# Pseudomonas putida livK – Branched-chain amino acids ABC transporter-periplasmic leucine binding subunit [Q88NR4]

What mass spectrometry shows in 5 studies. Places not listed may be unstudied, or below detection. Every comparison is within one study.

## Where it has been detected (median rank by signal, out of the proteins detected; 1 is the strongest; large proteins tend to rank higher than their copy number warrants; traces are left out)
  cultured cells  no. 140 of 2600 (5 studies, 51 to 240)

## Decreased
  0.5 uM PQQ vs DMSO, start-phase culture, in Pseudomonas putida KT2440 cells: 2.1× (n=4)
  50 uM PQQ vs DMSO, start-phase culture, in Pseudomonas putida KT2440 cells: 2.2× (n=4)